## Dr1-associated corepressor (Drap1) in Rattus norvegicus

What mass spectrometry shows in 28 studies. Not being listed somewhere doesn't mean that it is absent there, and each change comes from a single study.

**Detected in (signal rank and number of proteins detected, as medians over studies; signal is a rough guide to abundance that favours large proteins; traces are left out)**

* testis: #560 of 3000 (4 studies, 420 to 650)
* spleen: #870 of 2600 (1 study)
* spermatids: #1400 of 4200 (1 study)
* INS-1E cells: #2200 of 10000 (1 study)
* spermatocytes: #1500 of 4300 (1 study)
* primitive heart tube: #2000 of 7100 (1 study)
* heart primordium: #2100 of 7200 (1 study)
* lung: #1800 of 5100 (3 studies, 1300 to 2800)
* NR8383 cells: #2100 of 6000 (1 study)
* PC12 cells: #1700 of 2900 (2 studies, 1000 to 2300)
* cultured neuronal cells: #2600 of 6300 (1 study)
* atrial cardiomyocytes: #2300 of 4400 (1 study)
* RCS cells: #2100 of 3400 (1 study)
* astrocytes: #2400 of 3700 (1 study)
* INS-1 cells: #2900 of 5000 (1 study)
* cerebellum molecular layer: #3000 of 5100 (1 study)
* cardiomyocytes: #2600 of 4000 (1 study)
* kidney: #3300 of 6200 (4 studies, 1900 to 4900)
* hippocampus: #3900 of 8500 (2 studies, 3600 to 4100)
* glomerulus: #3400 of 6200 (1 study)
* heart left ventricle: #2700 of 3900 (1 study)
* liver: #2800 of 4100 (3 studies, 1800 to 3100)
* heart: #3100 of 4600 (1 study)
* brain: #3400 of 5500 (2 studies, 1900 to 4900)
* Sertoli cells: #3000 of 4400 (1 study)

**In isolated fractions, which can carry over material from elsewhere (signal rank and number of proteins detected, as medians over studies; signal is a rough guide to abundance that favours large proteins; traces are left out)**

* spermatids, manchette: #420 of 1700 (1 study)
* INS-1E cells, cytoplasm: #1200 of 6800 (1 study)

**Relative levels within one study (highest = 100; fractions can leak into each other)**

* testis 100, spleen 30, lung 15, brain 10, down to liver 3
* testis 100, lung 25, kidney 15
* fractions of INS-1E cells: cytoplasm 100, whole 39, membranes 11, nucleus 5

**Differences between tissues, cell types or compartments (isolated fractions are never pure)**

* cytoplasm vs total lysate — Rattus norvegicus INS-1E cells — 1.9x higher (n=3)
* membrane fraction vs total lysate — Rattus norvegicus INS-1E cells — 4.1x lower (n=3)
* nucleus vs total lysate — Rattus norvegicus INS-1E cells — 7.6x lower (n=3)
* lung vs kidney — Rattus norvegicus — 1.5x higher (n=4)
* testis vs liver, both fresh frozen — Rattus norvegicus — 14x higher (n=4)
* testis vs kidney — Rattus norvegicus — 6.7x higher (n=4)